## Proteins of a CO2-fed microbial electrosynthesis cathode biofilm community (reactor 2) [1-237 of 3321]

This sample is a mixed-species biofilm taken from the carbon membrane cathode of a microbial electrosynthesis reactor supplied with CO2 and electric current, where it produced acetate and longer fatty acids such as butyrate and caproate. Acetogenic bacteria fix CO2 through the Wood–Ljungdahl pathway, and other members can elongate acetyl-CoA by reverse β-oxidation. Proteins were matched to genes predicted from this reactor's own metagenome and named by homology.

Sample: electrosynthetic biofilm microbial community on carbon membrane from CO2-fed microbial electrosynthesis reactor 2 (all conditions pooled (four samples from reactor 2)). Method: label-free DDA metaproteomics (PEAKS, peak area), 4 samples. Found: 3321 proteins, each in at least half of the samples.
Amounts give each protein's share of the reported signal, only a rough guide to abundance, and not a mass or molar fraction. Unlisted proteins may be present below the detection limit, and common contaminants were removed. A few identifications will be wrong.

| Id | Name | Share (%) | Detected in |
| --- | --- | --- | --- |
| CIMENPAC_60005 | Formate--tetrahydrofolate ligase | 8.2 | 4/4 |
| CIMENPAC_57983 | hypothetical protein | 7.1 | 4/4 |
| CIMENPAC_15373 | Outer membrane porin protein 32 | 4.8 | 4/4 |
| CIMENPAC_60003 | Carbon monoxide dehydrogenase/acetyl-CoA synthase subunit alpha | 2.1 | 4/4 |
| CIMENPAC_65787 | Phosphate-binding protein PstS 3 | 2.1 | 4/4 |
| CIMENPAC_57410 | NADP-specific glutamate dehydrogenase | 2 | 4/4 |
| CIMENPAC_60004 | Carbon monoxide dehydrogenase/acetyl-CoA synthase subunit beta | 1.8 | 4/4 |
| CIMENPAC_57646 | Oligopeptide-binding protein AppA | 1.7 | 4/4 |
| CIMENPAC_52703 | Formate--tetrahydrofolate ligase | 1.6 | 4/4 |
| CIMENPAC_57982 | hypothetical protein | 1.5 | 4/4 |
| CIMENPAC_55632 | hypothetical protein | 1.3 | 4/4 |
| CIMENPAC_55768 | hypothetical protein | 1.2 | 4/4 |
| CIMENPAC_60002 | Corrinoid/iron-sulfur protein large subunit | 1.2 | 4/4 |
| CIMENPAC_10631 | hypothetical protein | 1 | 4/4 |
| CIMENPAC_133412 | hypothetical protein | 0.94 | 4/4 |
| CIMENPAC_19699 | Crotonobetainyl-CoA reductase | 0.91 | 4/4 |
| CIMENPAC_58373 | hypothetical protein | 0.89 | 4/4 |
| CIMENPAC_99791 | Formate--tetrahydrofolate ligase | 0.87 | 4/4 |
| CIMENPAC_29022 | Glycerol kinase | 0.82 | 4/4 |
| CIMENPAC_11244 | hypothetical protein | 0.77 | 4/4 |
| CIMENPAC_64210 | Oligopeptide-binding protein OppA | 0.76 | 4/4 |
| CIMENPAC_57622 | Vitamin B12 transporter BtuB | 0.71 | 4/4 |
| CIMENPAC_59998 | 5-methyltetrahydrofolate:corrinoid/iron-sulfur protein co-methyltransferase | 0.67 | 4/4 |
| CIMENPAC_52490 | Propanediol utilization protein PduB | 0.66 | 4/4 |
| CIMENPAC_48182 | Isocitrate lyase | 0.66 | 4/4 |
| CIMENPAC_12224 | hypothetical protein | 0.63 | 4/4 |
| CIMENPAC_06994 | hypothetical protein | 0.6 | 4/4 |
| CIMENPAC_27904 | Oligopeptide-binding protein AppA | 0.59 | 4/4 |
| CIMENPAC_51925 | Corrinoid/iron-sulfur protein large subunit | 0.53 | 4/4 |
| CIMENPAC_59999 | Corrinoid/iron-sulfur protein small subunit | 0.51 | 4/4 |
| CIMENPAC_58535 | Hydroxypyruvate reductase | 0.51 | 4/4 |
| CIMENPAC_12220 | hypothetical protein | 0.49 | 4/4 |
| CIMENPAC_66453 | Cytochrome bd-I ubiquinol oxidase subunit 1 | 0.47 | 4/4 |
| CIMENPAC_52526 | Putative sugar phosphate isomerase YwlF | 0.45 | 4/4 |
| CIMENPAC_58124 | Methylaspartate ammonia-lyase | 0.44 | 4/4 |
| CIMENPAC_60134 | Aldehyde oxidoreductase | 0.44 | 4/4 |
| CIMENPAC_57608 | Vitamin B12 transporter BtuB | 0.42 | 4/4 |
| CIMENPAC_52489 | Propanediol dehydratase large subunit | 0.41 | 4/4 |
| CIMENPAC_19698 | Bile acid-CoA transferase | 0.39 | 4/4 |
| CIMENPAC_59843 | Uptake hydrogenase large subunit | 0.38 | 4/4 |
| CIMENPAC_51926 | Corrinoid/iron-sulfur protein small subunit | 0.38 | 4/4 |
| CIMENPAC_60008 | Bifunctional protein FolD protein | 0.38 | 4/4 |
| CIMENPAC_19697 | Crotonyl-CoA hydratase | 0.36 | 4/4 |
| CIMENPAC_29973 | hypothetical protein | 0.35 | 4/4 |
| CIMENPAC_56121 | Glycine betaine/carnitine/choline-binding protein OpuCC | 0.34 | 4/4 |
| CIMENPAC_80394 | hypothetical protein | 0.34 | 4/4 |
| CIMENPAC_80376 | hypothetical protein | 0.34 | 4/4 |
| CIMENPAC_10599 | Hydroxylamine reductase | 0.32 | 4/4 |
| CIMENPAC_148016 | Formate--tetrahydrofolate ligase | 0.32 | 4/4 |
| CIMENPAC_32710 | hypothetical protein | 0.32 | 4/4 |
| CIMENPAC_58053 | hypothetical protein | 0.3 | 4/4 |
| CIMENPAC_29787 | V-type sodium ATPase subunit B | 0.3 | 4/4 |
| CIMENPAC_65099 | Fumarate reductase flavoprotein subunit | 0.3 | 4/4 |
| CIMENPAC_51924 | 5-methyltetrahydrofolate:corrinoid/iron-sulfur protein co-methyltransferase | 0.29 | 4/4 |
| CIMENPAC_56574 | Anaerobic nitric oxide reductase flavorubredoxin | 0.28 | 4/4 |
| CIMENPAC_12002 | Elongation factor Tu | 0.27 | 4/4 |
| CIMENPAC_86019 | hypothetical protein | 0.27 | 4/4 |
| CIMENPAC_87465 | hypothetical protein | 0.27 | 4/4 |
| CIMENPAC_99782 | Corrinoid/iron-sulfur protein large subunit | 0.26 | 4/4 |
| CIMENPAC_32051 | Ribose import binding protein RbsB | 0.25 | 4/4 |
| CIMENPAC_60009 | Methenyltetrahydrofolate cyclohydrolase | 0.25 | 4/4 |
| CIMENPAC_55733 | Leucine- isoleucine- valine- threonine- and alanine-binding protein | 0.25 | 4/4 |
| CIMENPAC_55522 | 60 kDa chaperonin | 0.24 | 4/4 |
| CIMENPAC_29786 | V-type sodium ATPase catalytic subunit A | 0.23 | 4/4 |
| CIMENPAC_29024 | PTS-dependent dihydroxyacetone kinase dihydroxyacetone-binding subunit DhaK | 0.23 | 4/4 |
| CIMENPAC_59949 | NADP-reducing hydrogenase subunit HndC | 0.23 | 4/4 |
| CIMENPAC_51345 | Pyruvate:ferredoxin oxidoreductase | 0.23 | 4/4 |
| CIMENPAC_133025 | TonB-dependent receptor P26 | 0.23 | 4/4 |
| CIMENPAC_52487 | Propanediol dehydratase small subunit | 0.22 | 4/4 |
| CIMENPAC_28098 | hypothetical protein | 0.22 | 4/4 |
| CIMENPAC_59233 | Inosine-5'-monophosphate dehydrogenase | 0.22 | 4/4 |
| CIMENPAC_33006 | Multiple sugar-binding periplasmic receptor ChvE | 0.22 | 4/4 |
| CIMENPAC_99781 | 5-methyltetrahydrofolate:corrinoid/iron-sulfur protein co-methyltransferase | 0.22 | 4/4 |
| CIMENPAC_27899 | Fe(3+)-citrate-binding protein YfmC | 0.21 | 4/4 |
| CIMENPAC_176021 | Cbb3-type cytochrome c oxidase subunit CcoP2 | 0.21 | 4/4 |
| CIMENPAC_65453 | Glutamine synthetase | 0.21 | 4/4 |
| CIMENPAC_28186 | Acyl-CoA dehydrogenase short-chain specific | 0.21 | 4/4 |
| CIMENPAC_65098 | Fumarate reductase iron-sulfur subunit | 0.19 | 4/4 |
| CIMENPAC_38549 | hypothetical protein | 0.19 | 4/4 |
| CIMENPAC_57418 | Leucine-specific-binding protein | 0.18 | 4/4 |
| CIMENPAC_28185 | 3-hydroxybutyryl-CoA dehydrogenase | 0.18 | 4/4 |
| CIMENPAC_12221 | hypothetical protein | 0.17 | 4/4 |
| CIMENPAC_69661 | TonB-dependent receptor P26 | 0.17 | 4/4 |
| CIMENPAC_59920 | Ion-translocating oxidoreductase complex subunit G | 0.16 | 4/4 |
| CIMENPAC_59990 | NADP-reducing hydrogenase subunit HndC | 0.16 | 4/4 |
| CIMENPAC_19653 | hypothetical protein | 0.16 | 4/4 |
| CIMENPAC_58277 | Enolase | 0.16 | 4/4 |
| CIMENPAC_52701 | Bifunctional protein FolD protein | 0.16 | 4/4 |
| CIMENPAC_11761 | 60 kDa chaperonin | 0.15 | 4/4 |
| CIMENPAC_15428 | hypothetical protein | 0.15 | 4/4 |
| CIMENPAC_52696 | Glycine cleavage system H protein | 0.15 | 4/4 |
| CIMENPAC_28183 | Acetyl-CoA acetyltransferase | 0.15 | 4/4 |
| CIMENPAC_80430 | hypothetical protein | 0.15 | 4/4 |
| CIMENPAC_30302 | Pyruvate phosphate dikinase | 0.15 | 4/4 |
| CIMENPAC_11320 | Rubrerythrin-1 | 0.15 | 4/4 |
| CIMENPAC_59442 | Chaperone protein DnaK | 0.14 | 4/4 |
| CIMENPAC_57926 | ATP synthase subunit beta | 0.14 | 4/4 |
| CIMENPAC_59939 | Tungstate-binding protein TupA | 0.14 | 4/4 |
| CIMENPAC_10693 | Vegetative catalase | 0.14 | 4/4 |
| CIMENPAC_170705 | Outer membrane protein A | 0.14 | 4/4 |
| CIMENPAC_11939 | V-type sodium ATPase subunit B | 0.14 | 4/4 |
| CIMENPAC_52698 | Dihydrolipoyl dehydrogenase | 0.14 | 4/4 |
| CIMENPAC_52699 | Bifunctional homocysteine S-methyltransferase/5 10-methylenetetrahydrofolate reductase | 0.14 | 4/4 |
| CIMENPAC_59948 | NADP-reducing hydrogenase subunit HndD | 0.14 | 4/4 |
| CIMENPAC_59433 | hypothetical protein | 0.14 | 4/4 |
| CIMENPAC_06216 | Outer membrane protein 40 | 0.13 | 4/4 |
| CIMENPAC_57603 | hypothetical protein | 0.13 | 4/4 |
| CIMENPAC_59976 | Formate dehydrogenase H | 0.13 | 4/4 |
| CIMENPAC_52564 | Elongation factor Tu | 0.13 | 4/4 |
| CIMENPAC_14699 | Outer membrane protein 40 | 0.13 | 4/4 |
| CIMENPAC_29683 | Glycerol uptake facilitator protein | 0.13 | 4/4 |
| CIMENPAC_60116 | Protein/nucleic acid deglycase 2 | 0.12 | 4/4 |
| CIMENPAC_149117 | 5-methyltetrahydrofolate:corrinoid/iron-sulfur protein co-methyltransferase | 0.12 | 4/4 |
| CIMENPAC_64932 | hypothetical protein | 0.12 | 4/4 |
| CIMENPAC_58123 | Glutamate mutase epsilon subunit | 0.12 | 4/4 |
| CIMENPAC_28188 | Caffeyl-CoA reductase-Etf complex subunit CarE | 0.12 | 4/4 |
| CIMENPAC_58976 | Fructose-bisphosphate aldolase | 0.12 | 4/4 |
| CIMENPAC_58168 | Catalase-peroxidase | 0.12 | 4/4 |
| CIMENPAC_58442 | Bacterioferritin | 0.12 | 4/4 |
| CIMENPAC_176019 | hypothetical protein | 0.12 | 4/4 |
| CIMENPAC_59989 | NADP-reducing hydrogenase subunit HndD | 0.12 | 4/4 |
| CIMENPAC_57543 | Pyridoxal 5'-phosphate synthase subunit PdxS | 0.11 | 4/4 |
| CIMENPAC_12215 | hypothetical protein | 0.11 | 4/4 |
| CIMENPAC_59557 | 4-hydroxy-tetrahydrodipicolinate synthase | 0.11 | 4/4 |
| CIMENPAC_39049 | NAD-specific glutamate dehydrogenase | 0.11 | 4/4 |
| CIMENPAC_66213 | putative glycerol uptake facilitator protein | 0.11 | 4/4 |
| CIMENPAC_28740 | NAD-specific glutamate dehydrogenase | 0.11 | 4/4 |
| CIMENPAC_140641 | Pyruvate:ferredoxin oxidoreductase | 0.11 | 4/4 |
| CIMENPAC_56619 | hypothetical protein | 0.11 | 4/4 |
| CIMENPAC_64288 | Membrane lipoprotein TmpC | 0.11 | 4/4 |
| CIMENPAC_133409 | Outer membrane protein 40 | 0.11 | 4/4 |
| CIMENPAC_04660 | Glyceraldehyde-3-phosphate dehydrogenase A | 0.11 | 4/4 |
| CIMENPAC_57617 | Colicin I receptor | 0.11 | 4/4 |
| CIMENPAC_13394 | 3-hydroxylaminophenol mutase | 0.11 | 4/4 |
| CIMENPAC_29203 | Butyryl-CoA:acetate CoA-transferase | 0.11 | 4/4 |
| CIMENPAC_51464 | hypothetical protein | 0.11 | 4/4 |
| CIMENPAC_152838 | hypothetical protein | 0.11 | 4/4 |
| CIMENPAC_173244 | putative FAD-linked oxidoreductase | 0.11 | 4/4 |
| CIMENPAC_19013 | hypothetical protein | 0.1 | 4/4 |
| CIMENPAC_99780 | Carbon monoxide dehydrogenase/acetyl-CoA synthase subunit alpha | 0.1 | 4/4 |
| CIMENPAC_58098 | hypothetical protein | 0.1 | 4/4 |
| CIMENPAC_52142 | Glutamine-binding periplasmic protein | 0.1 | 4/4 |
| CIMENPAC_58982 | Putative superoxide reductase | 0.1 | 4/4 |
| CIMENPAC_66557 | Succinyl-CoA:acetate CoA-transferase | 0.1 | 4/4 |
| CIMENPAC_15431 | Cytochrome bd ubiquinol oxidase subunit 1 | 0.1 | 4/4 |
| CIMENPAC_99783 | Corrinoid/iron-sulfur protein small subunit | 0.1 | 4/4 |
| CIMENPAC_52560 | Glutamate mutase sigma subunit | 0.099 | 4/4 |
| CIMENPAC_58212 | Glutamine-binding periplasmic protein | 0.098 | 4/4 |
| CIMENPAC_28184 | Short-chain-enoyl-CoA hydratase | 0.098 | 4/4 |
| CIMENPAC_11418 | Proteasome subunit alpha | 0.098 | 4/4 |
| CIMENPAC_51862 | Leucine- isoleucine- valine- threonine- and alanine-binding protein | 0.095 | 4/4 |
| CIMENPAC_11940 | V-type ATP synthase alpha chain | 0.095 | 4/4 |
| CIMENPAC_51888 | hypothetical protein | 0.094 | 4/4 |
| CIMENPAC_57027 | Ketol-acid reductoisomerase (NAD(+)) | 0.094 | 4/4 |
| CIMENPAC_66663 | Enolase | 0.093 | 4/4 |
| CIMENPAC_55897 | (R)-phenyllactyl-CoA dehydratase beta subunit | 0.092 | 4/4 |
| CIMENPAC_64541 | Elongation factor Tu | 0.092 | 4/4 |
| CIMENPAC_11668 | Oligopeptide-binding protein AppA | 0.091 | 4/4 |
| CIMENPAC_20472 | Glycerol kinase | 0.09 | 4/4 |
| CIMENPAC_65616 | putative cytosol aminopeptidase | 0.09 | 4/4 |
| CIMENPAC_18757 | Aldehyde oxidoreductase | 0.09 | 4/4 |
| CIMENPAC_52488 | Propanediol dehydratase medium subunit | 0.09 | 4/4 |
| CIMENPAC_58128 | Citrate lyase alpha chain | 0.09 | 4/4 |
| CIMENPAC_56470 | Fructose-1 6-bisphosphatase class 2 | 0.088 | 4/4 |
| CIMENPAC_57352 | 4-hydroxy-tetrahydrodipicolinate synthase | 0.088 | 4/4 |
| CIMENPAC_28187 | Caffeyl-CoA reductase-Etf complex subunit CarD | 0.088 | 4/4 |
| CIMENPAC_52491 | Propanediol utilization protein PduA | 0.087 | 4/4 |
| CIMENPAC_11298 | Nitric oxide reductase | 0.087 | 4/4 |
| CIMENPAC_36955 | Caffeyl-CoA reductase-Etf complex subunit CarE | 0.086 | 4/4 |
| CIMENPAC_155365 | Aspartate/prephenate aminotransferase | 0.085 | 4/4 |
| CIMENPAC_13236 | 60 kDa chaperonin | 0.084 | 4/4 |
| CIMENPAC_65568 | Superoxide dismutase | 0.084 | 3/4 |
| CIMENPAC_66060 | Citrate synthase 1 | 0.083 | 4/4 |
| CIMENPAC_60138 | Pyruvate carboxylase | 0.083 | 4/4 |
| CIMENPAC_28559 | NADP-reducing hydrogenase subunit HndC | 0.083 | 4/4 |
| CIMENPAC_133181 | hypothetical protein | 0.083 | 4/4 |
| CIMENPAC_65980 | Hydrogenase-1 large chain | 0.082 | 3/4 |
| CIMENPAC_12319 | Nitrite transporter NirC | 0.082 | 4/4 |
| CIMENPAC_64744 | ATP synthase subunit beta | 0.081 | 4/4 |
| CIMENPAC_11327 | hypothetical protein | 0.079 | 4/4 |
| CIMENPAC_51779 | hypothetical protein | 0.079 | 4/4 |
| CIMENPAC_66600 | Chaperone protein DnaK | 0.079 | 3/4 |
| CIMENPAC_28558 | NADP-reducing hydrogenase subunit HndB | 0.078 | 4/4 |
| CIMENPAC_59922 | Proton-translocating ferredoxin:NAD(+) oxidoreductase complex subunit C | 0.078 | 4/4 |
| CIMENPAC_65247 | 18 kDa heat shock protein | 0.078 | 3/4 |
| CIMENPAC_66224 | K(+)-insensitive pyrophosphate-energized proton pump | 0.076 | 4/4 |
| CIMENPAC_59844 | Uptake hydrogenase small subunit | 0.076 | 4/4 |
| CIMENPAC_59860 | 2-iminobutanoate/2-iminopropanoate deaminase | 0.076 | 4/4 |
| CIMENPAC_36744 | Aconitate hydratase B | 0.075 | 4/4 |
| CIMENPAC_59402 | hypothetical protein | 0.075 | 4/4 |
| CIMENPAC_59974 | Iron hydrogenase 1 | 0.075 | 4/4 |
| CIMENPAC_12198 | NAD-reducing hydrogenase HoxS subunit beta | 0.075 | 4/4 |
| CIMENPAC_69644 | hypothetical protein | 0.074 | 4/4 |
| CIMENPAC_149116 | Carbon monoxide dehydrogenase/acetyl-CoA synthase subunit alpha | 0.074 | 4/4 |
| CIMENPAC_55543 | Bacterial non-heme ferritin | 0.074 | 4/4 |
| CIMENPAC_156083 | hypothetical protein | 0.073 | 4/4 |
| CIMENPAC_64505 | 2-oxoglutarate oxidoreductase subunit KorB | 0.073 | 3/4 |
| CIMENPAC_128721 | Tol-Pal system protein TolQ | 0.073 | 3/4 |
| CIMENPAC_12892 | TonB-dependent receptor P3 | 0.073 | 4/4 |
| CIMENPAC_55900 | putative ABC transporter phosphonate/phosphite binding protein PhnD2 | 0.073 | 4/4 |
| CIMENPAC_57546 | Phosphate-binding protein PstS | 0.072 | 4/4 |
| CIMENPAC_57644 | Nickel-binding periplasmic protein | 0.072 | 4/4 |
| CIMENPAC_11328 | hypothetical protein | 0.071 | 4/4 |
| CIMENPAC_36953 | Acyl-CoA dehydrogenase short-chain specific | 0.07 | 4/4 |
| CIMENPAC_57630 | Colicin I receptor | 0.07 | 4/4 |
| CIMENPAC_11146 | hypothetical protein | 0.07 | 3/4 |
| CIMENPAC_59342 | hypothetical protein | 0.069 | 4/4 |
| CIMENPAC_58280 | K(+)-stimulated pyrophosphate-energized proton pump | 0.069 | 4/4 |
| CIMENPAC_11669 | hypothetical protein | 0.069 | 4/4 |
| CIMENPAC_59992 | Bifunctional homocysteine S-methyltransferase/5 10-methylenetetrahydrofolate reductase | 0.068 | 4/4 |
| CIMENPAC_97053 | Succinate-semialdehyde dehydrogenase | 0.068 | 3/4 |
| CIMENPAC_58127 | Citrate lyase subunit beta | 0.068 | 4/4 |
| CIMENPAC_77745 | Oligopeptide-binding protein AppA | 0.067 | 4/4 |
| CIMENPAC_69662 | hypothetical protein | 0.067 | 4/4 |
| CIMENPAC_169310 | Acetyl-CoA acetyltransferase | 0.065 | 4/4 |
| CIMENPAC_129898 | D-allose-binding periplasmic protein | 0.065 | 4/4 |
| CIMENPAC_58342 | Alkyl hydroperoxide reductase C | 0.065 | 4/4 |
| CIMENPAC_56087 | Sirohydrochlorin cobaltochelatase | 0.065 | 4/4 |
| CIMENPAC_64506 | 2-oxoglutarate oxidoreductase subunit KorA | 0.064 | 3/4 |
| CIMENPAC_64991 | Ketol-acid reductoisomerase (NADP(+)) | 0.064 | 3/4 |
| CIMENPAC_45973 | Aspartate aminotransferase | 0.064 | 4/4 |
| CIMENPAC_55647 | Alkyl hydroperoxide reductase E | 0.064 | 4/4 |
| CIMENPAC_58273 | Glyceraldehyde-3-phosphate dehydrogenase | 0.064 | 4/4 |
| CIMENPAC_64615 | Glyceraldehyde-3-phosphate dehydrogenase | 0.064 | 4/4 |
| CIMENPAC_40667 | Choline trimethylamine-lyase | 0.064 | 4/4 |
| CIMENPAC_59680 | Acetate kinase | 0.063 | 4/4 |
| CIMENPAC_57924 | ATP synthase subunit alpha | 0.063 | 4/4 |
| CIMENPAC_64873 | Dihydrolipoyl dehydrogenase | 0.063 | 3/4 |
| CIMENPAC_36756 | Citrate synthase | 0.063 | 4/4 |
| CIMENPAC_10596 | Orotidine 5'-phosphate decarboxylase | 0.062 | 4/4 |
| CIMENPAC_28338 | Glyceraldehyde-3-phosphate dehydrogenase | 0.062 | 4/4 |
| CIMENPAC_21365 | Maltose/maltodextrin-binding protein | 0.062 | 4/4 |
| CIMENPAC_59921 | Proton-translocating ferredoxin:NAD(+) oxidoreductase complex subunit D | 0.062 | 4/4 |
| CIMENPAC_12212 | Methylcorrinoid:tetrahydrofolate methyltransferase | 0.061 | 4/4 |
| CIMENPAC_28560 | NADP-reducing hydrogenase subunit HndD | 0.06 | 4/4 |
| CIMENPAC_12891 | hypothetical protein | 0.06 | 4/4 |
| CIMENPAC_12192 | hypothetical protein | 0.06 | 4/4 |

The single most abundant protein is formate–tetrahydrofolate ligase, and CO dehydrogenase/acetyl-CoA synthase subunits and corrinoid iron-sulfur proteins also rank high, marking the Wood–Ljungdahl pathway. An outer membrane porin, a cytochrome bd ubiquinol oxidase and isocitrate lyase among the top entries suggest Gram-negative or facultative members also contribute. Several highly ranked proteins are unannotated hypothetical proteins.